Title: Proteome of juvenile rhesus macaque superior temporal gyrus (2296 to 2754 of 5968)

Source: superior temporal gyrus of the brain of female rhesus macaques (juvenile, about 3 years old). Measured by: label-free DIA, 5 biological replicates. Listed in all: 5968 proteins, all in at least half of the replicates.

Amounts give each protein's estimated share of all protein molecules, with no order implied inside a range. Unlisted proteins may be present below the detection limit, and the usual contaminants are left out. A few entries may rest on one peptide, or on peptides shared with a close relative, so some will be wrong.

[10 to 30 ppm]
A0A1D5Q0P6; A0A1D5Q335; A0A1D5Q3Y4; A0A1D5Q422; A0A1D5Q7E0; A0A1D5Q7J2; A0A1D5Q7L0; A0A1D5Q9E7; A0A1D5QB27; A0A1D5QBE0; A0A1D5QD61; A0A1D5QDG0; A0A1D5QEF1; A0A1D5QEX4; A0A1D5QGJ6; A0A1D5QGZ9; A0A1D5QHB6; A0A1D5QHI0; A0A1D5QI86; A0A1D5QIV8; A0A1D5QL47.
A0A1D5QMX0; A0A1D5QNF7; A0A1D5QPX1; A0A1D5QR02; A0A1D5QS47; A0A1D5QV23; A0A1D5QVT3; A0A1D5QW19; A0A1D5QXN2; A0A1D5R0K1; A0A1D5R1H6; A0A1D5R289; A0A1D5R2B1; A0A1D5R483; A0A1D5R5S1; A0A1D5R5X7; A0A1D5R698; A0A1D5R708; A0A1D5R7L4; A0A1D5R9T0; A0A1D5RCM4.
A0A1D5RFU5; A0A1D5RG16; A0A1D5RGD0; A0A1D5RII2; A0A1D5RJ46; A0A1D5RJS8; A0A1I7Q468; Mitochondrial potassium channel ATP-binding subunit (ABCB8) [F6W6S0]; sn-1-specific diacylglycerol lipase ABHD11 (ABHD11) [F7GT51]; Lysophosphatidylserine lipase ABHD12 (ABHD12) [F7HK08]; Tyrosine-protein kinase (ABL2) [F7AU70]; Abraxas 2, BRISC complex subunit (ABRAXAS2) [F7EH83]; Arf-GAP with coiled-coil, ANK repeat and PH domain-containing protein (ACAP2) [A0A1D5QU57]; Lysosomal acid phosphatase (ACP2) [F6TCU1]; Actin-like protein 6B (ACTL6B) [G7MNV3]; Adhesion G protein-coupled receptor B1 (ADGRB1) [F7GRY4]; Adipose-secreted signaling protein (ADISSP) [F7HNY8]; Afadin (AFDN) [F7HG08]; Arf-GAP domain and FG repeat-containing protein 1 (AGFG1) [A0A1D5Q2I2]; Protein AHNAK2 (AHNAK2) [H9FCV7]; peptidylprolyl isomerase (AIP) [F7H7B6].
Aldo-keto reductase family 1 member A1 (AKR1A1) [G7MGP9]; RAC-alpha serine/threonine-protein kinase (AKT1) [F6RCU6]; aldehyde dehydrogenase (NAD(+)) (ALDH1B1) [F7H5N9]; 10-formyltetrahydrofolate dehydrogenase (ALDH1L2) [F6W9P8]; Rabankyrin-5 (ANKFY1) [A0A1D5QTD3]; Anillin (ANLN) [A0A1D5RIH7]; Annexin (ANXA4) [A0A1D5R5Q6]; AP-3 complex subunit beta (AP3B1) [H9G140]; Apoptosis inhibitor 5 (API5) [F7EXC8]; Apolipoprotein A-II (APOA2) [F6SD23]; ADP-ribosylation factor 6 (ARF6) [F6RLV0]; ADP-ribosylation factor GTPase-activating protein 2 (ARFGAP2) [A0A1D5Q9W7]; ADP ribosylation factor guanine nucleotide exchange factor 2 (ARFGEF2) [F7AUW7]; Rho GDP dissociation inhibitor beta (ARHGDIB) [G7N6F2]; ADP-ribosylation factor-like protein 15 (ARL15) [H9ESN0]; Armadillo repeat-containing protein 8 (ARMC8) [H9EN37]; Arrestin domain-containing protein 1 (ARRDC1) [H9EZC9]; Ubiquitin-like-conjugating enzyme ATG3 (ATG3) [F7D7B0]; Ubiquitin-like modifier-activating enzyme ATG7 (ATG7) [F7ESQ7]; Sodium/potassium-transporting ATPase subunit beta (ATP1B3) [F6WUB1]; V-type proton ATPase subunit G (ATP6V1G1) [F6Z8T3].
Basal cell adhesion molecule (BCAM) [H9Z2N4]; 3-methyl-2-oxobutanoate dehydrogenase (2-methylpropanoyl-transferring) (BCKDHB) [F6QJG4]; BolA-like protein 2 (BOLA2) [H9F2J9]; Phosphoglycerate mutase (BPGM) [I0FUG9]; Basic leucine zipper and W2 domains 1 (BZW1) [F6ZFX8]; Protein C10 (C11H12orf57) [F6SIQ2]; Chromosome 1 C1orf21 homolog (C1H1orf21) [G7MF30]; Carbonic anhydrase (CA1) [F7CLQ5]; Voltage-dependent P/Q-type calcium channel subunit alpha (CACNA1A) [I2CU82]; Voltage-dependent N-type calcium channel subunit alpha (CACNA1B) [F7HMC6]; Voltage-dependent R-type calcium channel subunit alpha (CACNA1E) [A0A1D5Q7C3]; Calcium voltage-gated channel auxiliary subunit alpha2delta 3 (CACNA2D3) [A0A1D5R406]; Voltage-dependent L-type calcium channel subunit beta-3 (CACNB3) [A0A1D5Q085]; Voltage-dependent calcium channel gamma-8 subunit (CACNG8) [A0A1D5QD09]; Calcium-binding and coiled-coil domain-containing protein 1 (CALCOCO1) [F7AA22]; Caldesmon 1 (CALD1) [F7H4L5]; Calcium/calmodulin-dependent protein kinase II inhibitor 1 (CAMK2N1) [F7HAQ0]; Calmodulin-lysine N-methyltransferase (CAMKMT) [F7HIR5]; Histone-arginine methyltransferase CARM1 (CARM1) [F7FM60]; CACN subunit beta associated regulatory protein (CBARP) [A0A1D5QX20]; Cystathionine beta-synthase (CBS) [F7H3T2].
Cell cycle and apoptosis regulator 2 (CCAR2) [F6RJW4]; Kynurenine--oxoglutarate transaminase 1 (CCBL1) [I0FMC8]; Coiled-coil domain containing 124 (CCDC124) [A0A1D5QAG8]; Coiled-coil domain-containing protein 132 isoform a (CCDC132) [H9F9H5]; Coiled-coil domain containing 136 (CCDC136) [F6YR17]; Coiled-coil domain containing 92 (CCDC92) [F7HJR6]; ADP-ribosyl cyclase/cyclic ADP-ribose hydrolase 1 (CD38) [F6QEE7]; Protein CDV3 homolog isoform b (CDV3) [F7HMA2]; CUGBP Elav-like family member 4 (CELF4) [F7F8E1]; Centromere protein V (CENPV) [H9Z660]; Centrosomal protein 170B (CEP170B) [F7CND6]; Anamorsin (CIAPIN1) [H9FXF1]; Cytoplasmic linker associated protein 1 (CLASP1) [A0A1D5QC67]; Chloride channel protein (CLCN3) [A0A1D5Q4G1]; Claudin (CLDN11) [I2CUP0]; C-type lectin domain containing 16A (CLEC16A) [A0A1D5RF57]; Chloride intracellular channel protein (CLIC4) [F6PP70]; Clathrin interactor 1 (CLINT1) [F7B3Z0]; Mitochondrial disaggregase (CLPB) [G7NE92]; ATP-dependent Clp protease proteolytic subunit (CLPP) [F6YQ20]; CLPTM1 regulator of GABA type A receptor forward trafficking (CLPTM1) [A0A1D5QEJ8].
Clustered mitochondria protein homolog (CLUH) [A0A1D5QEG3]; Citramalyl-CoA lyase, mitochondrial (CLYBL) [F7ETT5]; COX assembly mitochondrial protein (CMC2) [G7NR49]; Calponin (CNN2) [H9FMM8]; Calponin (CNN3) [F7G309]; Cannabinoid receptor 1 (CNR1) [G7MPW5]; Collagen alpha-1(XVIII) chain isoform 2 (COL18A1) [I0FVB6]; Coatomer subunit beta (COPB1) [G7NDV5]; 2-methoxy-6-polyprenyl-1,4-benzoquinol methylase, mitochondrial (COQ5) [H9EWI5]; Cytochrome c oxidase assembly protein COX20, mitochondrial (COX20) [A0A1D5QVD5]; Copine-3 (CPNE3) [A0A1D5R0P5]; Copine-7 (CPNE7) [I2CYK5]; Cleavage and polyadenylation specificity factor subunit 6 (CPSF6) [A0A1D5R0C8]; Carnitine O-palmitoyltransferase 1, liver isoform (CPT1A) [F7GJ40]; Cysteine-rich protein 1 (CRIP1) [F7DI11]; Cartilage acidic protein 1 (CRTAC1) [A0A1D5R323]; Quinone oxidoreductase-like protein 1 (CRYZL1) [H9G2N8]; Cytoplasmic FMR1-interacting protein 1 isoform a (CYFIP1) [H9F9R7]; Triokinase/FMN cyclase (DAK) [H9EV13]; RNA helicase (DDX19A) [G7NR08]; Diacylglycerol kinase (DGKI) [A0A1D5QGA0].
Deoxyguanosine kinase (DGUOK) [F7DR32]; DnaJ heat shock protein family (Hsp40) member B6 (DNAJB6) [A0A1D5Q434]; DnaJ heat shock protein family (Hsp40) member C11 (DNAJC11) [F6RU29]; Dedicator of cytokinesis 5 (DOCK5) [F7H599]; Dipeptidyl peptidase 3 (DPP3) [G7NC55]; Dystonin (DST) [F6RAQ1]; Deoxyuridine 5'-triphosphate nucleotidohydrolase (DUT) [H9FQV9]; Nondiscriminating glutamyl-tRNA synthetase EARS2, mitochondrial (EARS2) [H9F3P7]; EEF1AKMT4-ECE2 readthrough transcript protein (EEF1AKMT4) [F6U0L7]; EFR3 homolog B (EFR3B) [A0A1D5RA06]; Syntaxin-binding protein 3 (EGK_01033) [G7MIC5]; Heat shock protein family A (Hsp70) member 12B (EGK_02619) [G7N2U9]; PRKCA-binding protein (EGK_03034) [G7N3U3]; Coenzyme Q-binding protein COQ10 START domain-containing protein (EGK_03797) [G7N7C3]; CCHC-type domain-containing protein (EGK_04008) [G7N7U7]; Contactin-associated protein-like 5 (EGK_05759) [G7NB34]; Large ribosomal subunit protein bL21m (EGK_05904) [G7NBU8]; Dr1-associated corepressor (EGK_05989) [G7NC77]; Guanylate cyclase soluble subunit alpha-2 (EGK_06850) [G7NBS9]; Vacuolar protein sorting-associated protein 11 homolog (EGK_06975) [G7NCE3]; K Homology domain-containing protein (EGK_07278) [G7NFJ3].
Cytochrome c oxidase assembly factor 3 (EGK_08755) [G7NIN2]; NADP-retinol dehydrogenase (EGK_11058) [G7NN76]; Myocardin-related transcription factor B (EGK_12521) [G7NPP3]; GP-PDE domain-containing protein (EGK_12556) [F6XJZ4]; T-cell immunomodulatory protein (EGK_12750) [G7NP90]; L-type amino acid transporter 1 (EGK_13094) [G7NPH2]; Adenine phosphoribosyltransferase (EGK_13111) [G7NQ89]; 1-acyl-sn-glycerol-3-phosphate acyltransferase gamma (EGK_13191) [G7MMI0]; ADAM metallopeptidase domain 22 (EGK_13962) [G7MLY3]; Ribosyldihydronicotinamide dehydrogenase [quinone] (EGK_14419) [G7MQG7]; (3R)-3-hydroxyacyl-CoA dehydrogenase (EGK_14775) [G7MRP4]; High mobility group protein HMG-I/HMG-Y (EGK_14800) [G7MRR6]; Proton-coupled zinc antiporter SLC30A9, mitochondrial (EGK_15679) [G7MST8]; Ras-specific guanine nucleotide-releasing factor 2 (EGK_16644) [G7MV64]; Reticulon (EGK_18241) [G7MY19]; Tetratricopeptide repeat protein 9A (EGK_18338) [G7MYK0]; DLG associated protein 2 (EGK_18643) [G7N0E4]; DNA-dependent protein kinase catalytic subunit (EGK_18912) [G7MZ94]; E3 ubiquitin-protein ligase HUWE1 (EGK_20529) [G7NRH6]; Eukaryotic translation initiation factor 2 subunit 2 (EIF2S2) [H9FCG7]; Eukaryotic translation initiation factor 3 subunit B (EIF3B) [F6RP77].
Eukaryotic translation initiation factor 3 subunit F (EIF3F) [F6V6M4]; Eukaryotic translation initiation factor 3 subunit H (EIF3H) [A0A1D5Q6H3]; Eukaryotic translation initiation factor 3 subunit I (EIF3I) [H9G180]; Eukaryotic initiation factor 4A-III (EIF4A3) [H9Z1T8]; Protein enabled homolog (ENAH) [A0A1D5RDQ7]; Protein 4.1 (EPB41) [A0A1D5R026]; Ephrin type-B receptor 3 (EPHB3) [F7ELA0]; Bifunctional epoxide hydrolase 2 (EPHX2) [F7FFT0]; Erbin (ERBIN) [F7CEY3]; 2-oxoisovalerate dehydrogenase subunit alpha (ERICH4) [F6Z1E5]; Erlin (ERLIN2) [F6R5W0]; ERO1-like protein alpha (ERO1A) [A0A1D5QIC4]; Extended synaptotagmin-2 (ESYT2) [A0A1D5QLN6]; RNA-binding protein EWS (EWSR1) [F7FHZ4]; Exocyst complex component 7 (EXOC7) [H9FRW4]; F6RXP9; F6T7J4; F6TM49; F6U213; F6U3G9; F6UMF0.
F6VSH3; F6VTE1; F6VVC2; F6WLV7; F6WYP5; F6YMP0; Ku domain-containing protein (F6YRS3); F6YW79; F6ZGS6; F7ALX8; F7B2E3; F7BM73; F7CM14; F7DQQ2; F7FET2; F7GXQ7; F7HC82; F7HGX9; Family with sequence similarity 120 member A opposite strand (F7HGY1); F7HRB8; F7HSA4.
F7HTP1; Family with sequence similarity 171 member A2 (FAM171A2) [A0A1D5QCN3]; Family with sequence similarity 98 member B (FAM98B) [A0A1D5Q0V2]; Fibrillarin (FBL) [A0A1D5RDW4]; F-box only protein 41 (FBXO41) [A0A1D5R6L2]; F-box only protein 7 (FBXO7) [H9EXE7]; Fermitin family homolog 2 isoform 2 (FERMT2) [G7MXX4]; protein-ribulosamine 3-kinase (FN3KRP) [F7FYS5]; FUN14 domain-containing protein 2 (FUNDC2) [F6QMB1]; FMR1 autosomal homolog 2 (FXR2) [F6ZDG6]; G7N9A1; G7NQ41; Gamma-aminobutyric acid receptor subunit alpha-2 (GABRA2) [A0A1D5Q6W6]; Cyclin-G-associated kinase (GAK) [F7CHX7]; UDP-glucose 4-epimerase (GALE) [H9EVN6]; Polypeptide N-acetylgalactosaminyltransferase (GALNT2) [A0A1D5RIQ7]; Gem-associated protein 5 (GEMIN5) [F7HTP5]; Guanine nucleotide-binding protein subunit gamma (GNG13) [F6Q1E0]; Guanine nucleotide-binding protein subunit gamma (GNG5) [F6XHP0]; Glycerophosphocholine phosphodiesterase GPCPD1 (GPCPD1) [G7N2X2]; Glutamate metabotropic receptor 8 (GRM8) [F6VUY3].
G-rich sequence factor 1 (GRSF1) [F6X6F5]; Guanylate cyclase soluble subunit alpha-1 (GUCY1A1) [G7MS69]; H9FXN8; Hyaluronan and proteoglycan link protein 4 (HAPLN4) [A0A1D5QQ66]; Hemoglobin subunit theta 1 (HBQ1) [A0A140TAV0]; Histone deacetylase 11 (HDAC11) [F7D6G8]; Haloacid dehalogenase-like hydrolase domain-containing protein 3 (HDHD3) [F7GY57]; Heteroous nuclear ribonucleoprotein L like (HNRNPLL) [F7C5X1]; Heat shock 70 kDa protein 13 (HSPA13) [F7GMR0]; Basement membrane-specific heparan sulfate proteoglycan core protein (HSPG2) [F6VQM1]; Isocitrate dehydrogenase [NADP] (IDH1) [F7GN57]; Immunoglobulin superfamily member 1 (IGSF1) [F6TRX2]; Immunoglobulin like domain containing receptor 2 (ILDR2) [A0A1D5QTG4]; Inverted formin-2 (INF2) [F6W4E9]; inositol-polyphosphate 5-phosphatase (INPP5A) [H9FU21]; Importin-13 (IPO13) [G7MGL9]; Iron-sulfur cluster assembly 1 homolog, mitochondrial (ISCA1) [F7FEI1]; Iron-sulfur cluster assembly 2 homolog, mitochondrial (ISCA2) [H9EW17]; Inositol-tetrakisphosphate 1-kinase (ITPK1) [F6R3F2]; Multifunctional fusion protein (KATNAL1) [F6Y7A7]; Potassium voltage-gated channel subfamily A member 2 (KCNA2) [G7MIG1].
Potassium channel tetramerization domain containing 8 (KCTD8) [F7EWZ5]; Sickle tail protein homolog isoform 3 (KIAA1217) [I0FTG0]; Shootin-1 (KIAA1598) [H9EUR2]; KIF-binding protein (KIFBP) [G7N2A9]; Ragulator complex protein LAMTOR1 (LAMTOR1) [F6V8N1]; La ribonucleoprotein 1, translational regulator (LARP1) [F6X9Z9]; Leucine--tRNA ligase, cytoplasmic (LARS1) [F6VKE8]; Lamin B1 (LMNB1) [F6Q273]; Large ribosomal subunit protein eL21 (LOC711174) [F7ABL3]; Lipopolysaccharide-responsive and beige-like anchor protein (LRBA) [H9ZG01]; palmitoyl-protein hydrolase (LYPLA2) [F7CKM3]; palmitoyl-protein hydrolase (LYPLAL1) [A0A1D5QAW0]; LYR motif-containing protein 4 isoform 1 (LYRM4) [H9FMX8]; Cation-dependent mannose-6-phosphate receptor (M6PR) [F7DKQ6]; Serine/threonine-protein kinase MARK1 (MARK1) [H9EUI1]; MTOR-associated protein MEAK7 (MEAK7) [F6YCU1]; Enoyl-[acyl-carrier-protein] reductase, mitochondrial (MECR) [F6RDJ9]; N(6)-adenosine-methyltransferase non-catalytic subunit METTL14 (METTL14) [F7FBI4]; F-actin monooxygenase (MICAL3) [A0A1D5Q5P4]; Membrane protein MLC1 (MLC1) [A0A1D5Q1N9]; Malectin (MLEC) [F7HJM2].
Multiple PDZ domain protein (MPDZ) [A0A1D5Q522]; Myosin phosphatase Rho-interacting protein (MPRIP) [F6XBH9]; Large ribosomal subunit protein bL17m (MRPL17) [G7NE03]; Small ribosomal subunit protein mS23 (MRPS23) [F7FWQ8]; Small ribosomal subunit protein mS27 (MRPS27) [A0A1D5R0Z4]; Mitochondrial ribosomal protein S28 (MRPS28) [F6Z4T0]; Myotubularin-related protein 12 (MTMR12) [F7HMK6]; Phosphatidylinositol-3,5-bisphosphate 3-phosphatase MTMR2 (MTMR2) [F6W5A0]; Myelin expression factor 2 (MYEF2) [F6ZB33]; MYG1 exonuclease (MYG1) [F7HT82]; Myoferlin (MYOF) [F7EFN9]; N-alpha-acetyltransferase 15, NatA auxiliary subunit (NAA15) [I0FGK4]; N-alpha-acetyltransferase 35, NatC auxiliary subunit (NAA35) [F7FX53]; NEDD8-activating enzyme E1 regulatory subunit (NAE1) [F6RFF8]; Neurobeachin (NBEA) [H9F9L7]; Nicalin (NCLN) [H9EQB1]; Nicastrin (NCSTN) [F7EHT7]; NADH:ubiquinone oxidoreductase subunit V3 (NDUFV3) [F7G588]; Neudesin (NENF) [F6UN10]; Cysteine desulfurase (NFS1) [F7CHF9]; Nucleolar protein 3 (NOL3) [F6UJ43].
NOVA alternative splicing regulator 2 (NOVA2) [F6ZD34]; Nuclear receptor interacting protein 2 (NRIP2) [A0A1D5RGW8]; Netrin G2 (NTNG2) [F7EV15]; ADP-ribose pyrophosphatase, mitochondrial (NUDT9) [G7MTD1]; Nuclear pore complex protein Nup93 (NUP93) [G7NPT2]; Inositol polyphosphate 5-phosphatase OCRL (OCRL) [F7EWY7]; Oxysterol-binding protein (OSBPL2) [A0A1D5Q562]; Purinergic receptor P2Y12 (P2RY12) [F6PW20]; Polyadenylate-binding protein (PABPC4) [F6QKA5]; Pannexin (PANX1) [F6SDC5]; 2',5'-phosphodiesterase 12 (PDE12) [F6ZR60]; Retinal rod rhodopsin-sensitive cGMP 3',5'-cyclic phosphodiesterase subunit delta (PDE6D) [F7BMR1]; Peroxisomal membrane protein 11B isoform 1 (PEX11B) [G7MG27]; Peroxisomal targeting signal 1 receptor (PEX5) [F6YWF9]; Membrane-associated phosphatidylinositol transfer protein 3 (PITPNM3) [I2CYW6]; Phosphoinositide phospholipase C (PLCL2) [F7GVF8]; Pleckstrin homology domain containing A6 (PLEKHA6) [A0A1D5RDE6]; Mitochondrial-processing peptidase subunit beta (PMPCB) [F7F9E1]; PTPRF interacting protein alpha 4 (PPFIA4) [A0A1D5Q7H8]; Peptidyl-prolyl cis-trans isomerase (PPIL1) [G7MP64]; Protein phosphatase 1B (PPM1B) [F6XPC8].
Protein phosphatase 1F (PPM1F) [F7GFC1]; Protein phosphatase 1 regulatory subunit 14 (PPP1R14C) [F7H817]; Protein phosphatase 1 regulatory subunit 1A (PPP1R1A) [F7H8B4]; Protein phosphatase 1 regulatory inhibitor subunit 2 (PPP1R2) [F6T1H7]; Vacuolar protein sorting-associated protein 33B (PRC1) [G7MVZ5]; thioredoxin-dependent peroxiredoxin (PRDX4) [H9ER83]; REST/NRSF-interacting LIM domain protein 1 (PRICKLE1) [F7E2K2]; Protein kinase cAMP-dependent type I regulatory subunit beta (PRKAR1B) [H9FX11]; Polypyrimidine tract-binding protein 2 (PTBP2) [H9FXV6]; Pentatricopeptide repeat-containing protein 2, mitochondrial (PTCD2) [H9F309]; Small ribosomal subunit protein mS39 (PTCD3) [F7AG04]; Receptor-type tyrosine-protein phosphatase (PTPRE) [G7N1E0]; Receptor-type tyrosine-protein phosphatase F (PTPRF) [F7FB89]; peptidyl-tRNA hydrolase (PTRHD1) [F7ACR1]; glyceraldehyde-3-phosphate dehydrogenase (phosphorylating) (Q6IUG3); Glutamine--tRNA ligase (QARS1) [A0A1D5QUA8]; KH domain-containing RNA-binding protein QKI (QKI) [I2CYY5]; Rab11 family-interacting protein 5 (RAB11FIP5) [H9FSR0]; Ras-related protein Rab-23 (RAB23) [F7GNA6]; Rab3 GTPase-activating protein catalytic subunit (RAB3GAP1) [F7G2M3]; small monomeric GTPase (RAB9A) [F6Z6I1].
Rab GTPase-activating protein 1 (RABGAP1) [G7NFU3]; Geranylgeranyl transferase type II subunit beta (RABGGTB) [A0A1D5QBT0]; Ral GTPase-activating protein subunit beta (RALGAPB) [H9ZBI4]; RALY heteroous nuclear ribonucleoprotein (RALY) [F7EG42]; Ran GTPase-activating protein 1 (RANGAP1) [F6XVQ7]; small monomeric GTPase (RAP1A) [F7GH95]; RB binding protein 4, chromatin remodeling factor (RBBP4) [A0A1D5RC03]; RNA-binding protein 26 (RBM26) [A0A1D5QV86]; RNA-binding protein 8A (RBM8A) [F7GPQ9]; Reticulocalbin-3 (RCN2) [A0A1D5QPK9]; RALBP1 associated Eps domain containing 2 (REPS2) [F7CLI2]; Reticulophagy regulator family member 2 (RETREG2) [F6RA11]; Regulator of G protein signaling 7 binding protein (RGS7BP) [F7HDE8]; Rho-related BTB domain-containing protein 2 (RHOBTB2) [F6Q545]; Mitochondrial Rho GTPase (RHOT2) [F6RI93]; Regulator of microtubule dynamics protein 1 (RMDN1) [A0A1D5RC37]; Regulator of microtubule dynamics protein 2 (RMDN2) [F6SF31]; Required for meiotic nuclear division 1 homolog (RMND1) [F7H660]; E3 ubiquitin-protein ligase RNF126 (RNF126) [A0A1D5RL18]; RING finger protein 141 (RNF141) [F7AVV4]; Ribosomal protein S6 kinase (RPS6KA3) [A0A1D5QWW8].
RNA 3'-terminal phosphate cyclase (RTCA) [F7HIB0]; NAD(P)H oxidoreductase RTN4IP1, mitochondrial (RTN4IP1) [G7MQ06]; RUS family member 1 (RUSF1) [F6REH0]; Protein S100 (S100A16) [H9Z3V3]; Secernin 3 (SCRN3) [F6TI34]; Protein transport protein Sec61 subunit alpha isoform 2 isoform a (SEC61A2) [F7H2S4]; Translocation protein SEC62 (SEC62) [F6TBV4]; Histone-lysine N-methyltransferase SETD7 (SETD7) [A0A1D5R2S6]; Splicing factor 3B subunit 3 (SF3B3) [G7NQQ5]; Sideroflexin-4 (SFXN4) [H9FPQ8]; Endophilin-B1 (SH3GLB1) [A0A1D5Q796]; SHC-transforming protein 3 (SHC3) [F6W915]; Shisa family member 7 (SHISA7) [A0A1D5RL69]; Serine hydroxymethyltransferase (SHMT2) [A0A1D5Q4D6]; Sialate O-acetylesterase (SIAE) [F6THI3]; Superkiller complex protein 2 (SKIC2) [A0A1D5Q9D5]; Solute carrier family 15 member 2 (SLC15A2) [A0A1D5R1L0]; Solute carrier family 25 member 25 (SLC25A25) [F7EIL8]; Uncharacterized protein (SLC30A1) [F6TFE8]; Transporter (SLC6A7) [F7BSV0]; Slit homolog 2 protein (SLIT2) [A0A1D5QZU2].
Essential MCU regulator, mitochondrial (SMDT1) [F7H5N7]; SET and MYND domain-containing protein 4 (SMYD4) [H9FDK3]; Syntaphilin (SNPH) [F7F263]; Sorting nexin-11 (SNX11) [F7BF03]; Sorting nexin-30 (SNX30) [F7GDT2]; Sortilin (SORT1) [F6VLF7]; SPARC-like protein 1 (SPARCL1) [F6R2E7]; SPG11 vesicle trafficking associated, spatacsin (SPG11) [A0A1D5R0E1]; Testican-1 (SPOCK1) [H9FYV6]; SLIT-ROBO Rho GTPase-activating protein 2 (SRGAP2) [G7MER6]; Signal recognition particle 14 kDa protein (SRP14) [A0A1D5RHB4]; non-specific serine/threonine protein kinase (SRPK2) [A0A1D5Q1L9]; Signal recognition particle receptor subunit beta (SRPRB) [F7DHR2]; Serine racemase (SRR) [F7DQ15]; Serine/arginine repetitive matrix 2 (SRRM2) [A0A1D5RIX1]; StAR-related lipid transfer protein 9 (STARD9) [F7HKX6]; Stathmin (STMN3) [F6V0C3]; Succinate--CoA ligase [GDP-forming] subunit beta, mitochondrial (SUCLG2) [F6Y3Q6]; Transcription initiation factor TFIID subunit 4B (TAF4B) [H9FET3]; Transgelin (TAGLN) [F6WXC6]; non-specific serine/threonine protein kinase (TAOK1) [H9ENH7].
TBC1 domain family member 24 (TBC1D24) [F6TFP7]; Protein THEM6 (THEM6) [I2CUF3]; Thiamine-triphosphatase (THTPA) [A0A1D5QKN1]; Tigger transposable element derived 7 (TIGD7) [G7NP74]; Mitochondrial import inner membrane translocase subunit TIM22 (TIMM22) [A0A1D5RF95]; Zona occludens protein 1 (TJP1) [A0A1D5QHY2]; Calcium load-activated calcium channel (TMCO1) [H9YVU9]; Transmembrane emp24 domain-containing protein 4 (TMED4) [F7H512]; Transmembrane protein 126A (TMEM126A) [F6W686]; Novel acetylcholine receptor chaperone (TMEM35A) [G7NSG4]; Transmembrane protein 97 (TMEM97) [G7NGI6]; TPD52 like 2 (TPD52L2) [A0A1D5Q3P0]; Potassium voltage-gated channel subfamily A regulatory beta subunit 3 (TRAPPC1) [F6Z280]; Trafficking protein particle complex subunit 5 (TRAPPC5) [G7NN93]; CCA tRNA nucleotidyltransferase 1, mitochondrial (TRNT1) [F7DSQ6]; Tetratricopeptide repeat protein 1 (TTC1) [F7AF32]; Thioredoxin, mitochondrial (TXN2) [G7N3Q8]; SUMO-activating enzyme subunit 2 (UBA2) [F6TLE0]; NEDD8-activating enzyme E1 catalytic subunit (UBA3) [F7FCV2]; Ubiquitin associated protein 2 like (UBAP2L) [F7GRU6]; Ubiquitin domain-containing protein UBFD1 (UBFD1) [F7AF69].
Ubiquitin like 4A (UBL4A) [F7FHB2]; Ubiquitin-fold modifier 1 (UFM1) [F6VE95]; Unc-13 homolog B (UNC13B) [A0A1D5QTI9]; Ubiquitin carboxyl-terminal hydrolase (USP15) [F6QY64]; Vesicle associated membrane protein 3 (VAMP3) [F6YMH2]; Vacuolar protein sorting 13 homolog A (VPS13A) [F7AQS2]; Vacuolar protein sorting 13 homolog C (VPS13C) [F7D6L4]; Vacuolar protein sorting-associated protein 16 homolog (VPS16) [F7CSJ5]; Charged multivesicular body protein 3 isoform 1 (VPS24) [H9FVP5]; Vacuolar protein-sorting-associated protein 25 (VPS25) [F6UGE3]; Vacuolar protein sorting-associated protein 28 homolog (VPS28) [F7BEJ5]; VPS35 endosomal protein-sorting factor-like (VPS35L) [A0A1D5QJC8]; Vacuolar protein sorting-associated protein 52 homolog (VPS52) [F7H853]; Vesicle transport through interaction with t-SNAREs 1B (VTI1B) [F7C233]; pre-mRNA 3' end processing protein WDR33 (WDR33) [F6SBK9]; WAS/WASL interacting protein family member 3 (WIPF3) [A0A1D5RB54]; non-specific serine/threonine protein kinase (WNK2) [F6RC61]; Zinc finger and SCAN domain containing 18 (ZSCAN18) [F7B3F1].